Methylimidazoleacetic acid

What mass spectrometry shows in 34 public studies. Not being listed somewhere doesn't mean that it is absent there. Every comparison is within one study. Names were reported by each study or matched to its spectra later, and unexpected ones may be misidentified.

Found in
blood plasma (Homo sapiens)  5 studies
blood serum (Mus musculus)  4 studies
feces (Homo sapiens)  3 studies
blood serum (Homo sapiens)  2 studies
blood plasma (Mus musculus)  2 studies
feces (Mus musculus)  2 studies
liver (Rattus norvegicus)  2 studies
larva (Danio rerio)  1 study
fibroblasts (Homo sapiens)  1 study
saliva (Homo sapiens)  1 study
A549 cells (Homo sapiens)  1 study
urine (Homo sapiens)  1 study
skeletal muscle (Mus musculus)  1 study
soft tissue sarcoma (Mus musculus)  1 study
liver (Mus musculus)  1 study
Fh1fl/fl cells (Mus musculus)  1 study
Fh1-/- cells (Mus musculus)  1 study
small intestine (Mus musculus)  1 study
cortex (Mus musculus)  1 study
hippocampus (Mus musculus)  1 study
kidney (Mus musculus)  1 study
cerebral cortex (Mus musculus)  1 study
extensor digitorum longus muscle (Mus musculus)  1 study
soleus muscle (Mus musculus)  1 study
CD4+ T cells (Mus musculus)  1 study
portal vein plasma (Mus musculus)  1 study
cecal contents (Mus musculus)  1 study
skeletal muscle (Oryctolagus cuniculus)  1 study
blood plasma (Rattus norvegicus)  1 study
hippocampus (Rattus norvegicus)  1 study
cortex (Rattus norvegicus)  1 study
hypothalamus (Rattus norvegicus)  1 study
gastrocnemius muscle (Rattus norvegicus)  1 study
heart (Rattus norvegicus)  1 study
kidney (Rattus norvegicus)  1 study
adrenal gland (Rattus norvegicus)  1 study
colon (Rattus norvegicus)  1 study
spleen (Rattus norvegicus)  1 study
ovary (Rattus norvegicus)  1 study
lung (Rattus norvegicus)  1 study
small intestine (Rattus norvegicus)  1 study
white adipose tissue (Rattus norvegicus)  1 study
vena cava (Rattus norvegicus)  1 study
cultured cells (Trypanosoma brucei brucei)  1 study
feces (microbial community with Homo sapiens)  1 study

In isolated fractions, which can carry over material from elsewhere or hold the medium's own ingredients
HT-29 cells, culture medium (Homo sapiens)  1 study
Caco-2 cells, culture medium (Homo sapiens)  1 study

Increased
doxycycline (endogenous NRF2 knockdown, full-length NRF2 rescue) vs no doxycycline [human A549 lung cancer cells with doxycycline-inducible NRF2 shRNA and shRNA-resistant full-length NRF2]: 1.9× (n=4)
high-fat diet for 10 weeks vs chow diet, both in adult mice [blood plasma of male C57BL/6 mice]: 1.6× (n=10)
sulfur amino acid restricted diet vs control diet, in wild type mice [serum of 14-week-old male mice]: 2× (n=6)
age 24 months vs birth [feces of infants and young children]: 3.6× (n=40)
specific pathogen free microbiota vs germ-free [feces of adult male C57BL/6 mice]: 5.1× (n=6)
cecal ligation and puncture sepsis (24 h) vs sham, both given 12C-serine [kidney of adult mice]: 7.8× (n=4)

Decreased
exclusive enteral nutrition diet vs omnivore diet [stool of healthy adult volunteers]: 6.3× (n=10)
vegan diet vs omnivore diet [stool of healthy adult volunteers]: 6.1× (n=8)
grain-based chow vs low-fiber purified diet, both with anti-PD-1 [feces of female C57BL/6J mice bearing subcutaneous tumors]: 5× (n=6)
high-cellulose purified diet with 1.9% inulin vs low-fiber purified diet, both with anti-PD-1 [feces of female C57BL/6J mice bearing subcutaneous tumors]: 5.8× (n=6)
Altered Schaedler flora colonization vs germ-free [feces of adult male C57BL/6 mice]: 2× (n=6)
5 days low serum vs standard culture, patient fibroblasts [cultured human fibroblasts from patients]: 11× (n=7)
5 days low serum vs standard culture, control fibroblasts [cultured human fibroblasts from patients]: 13× (n=7)
CID661578 (10 µM, 24 h) vs DMSO [whole 5 dpf zebrafish larvae (pools of 10)]: 1.9× (n=6)